## Prefoldin subunit 2 (PFDN2), Macaca mulatta

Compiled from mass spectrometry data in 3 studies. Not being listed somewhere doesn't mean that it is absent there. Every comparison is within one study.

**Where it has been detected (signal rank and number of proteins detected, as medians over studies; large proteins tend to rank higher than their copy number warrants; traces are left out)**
- hypothalamus: no. 1100 of 6100 (1 study)
- cecum: no. 1300 of 6500 (1 study)
- ovary: no. 1000 of 4400 (1 study)
- hippocampus: no. 1300 of 5800 (1 study)
- supramarginal gyrus: no. 1300 of 6200 (1 study)
- duodenum: no. 1300 of 5900 (1 study)
- uterus: no. 1200 of 4800 (1 study)
- heart: no. 1000 of 3300 (1 study)
- adrenal gland: no. 1500 of 7100 (1 study)
- skin of back: no. 1300 of 5300 (1 study)
- aortic arch: no. 1300 of 4800 (1 study)
- pituitary gland: no. 1600 of 7200 (1 study)
- facial skin: no. 1100 of 3400 (1 study)
- frontal pole: no. 1600 of 6000 (1 study)
- entorhinal cortex: no. 720 of 1300 (1 study)
- fallopian tube: no. 1700 of 6400 (1 study)
- stomach: no. 1700 of 6600 (1 study)
- thymus: no. 1800 of 6800 (1 study)
- primary visual cortex: no. 750 of 1200 (1 study)
- kidney: no. 1700 of 5900 (1 study)
- superior temporal gyrus: no. 1700 of 6000 (1 study)
- femoral artery: no. 1300 of 3500 (1 study)
- lung: no. 1700 of 6200 (1 study)
- spleen: no. 2000 of 6400 (1 study)
- skeletal muscle: no. 1200 of 2000 (1 study)
- carotid artery: no. 1900 of 4500 (1 study)
- ileocecum: no. 2200 of 5300 (1 study)
- pancreas: no. 2200 of 5300 (1 study)
- femoral vein: no. 1900 of 3300 (1 study)
- liver: no. 2400 of 4900 (1 study)
- thyroid gland: no. 2600 of 5000 (1 study)

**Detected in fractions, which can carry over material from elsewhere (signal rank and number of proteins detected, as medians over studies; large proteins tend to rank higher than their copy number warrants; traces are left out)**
- prefrontal cortex, heat-stable fraction: no. 190 of 1200 (1 study)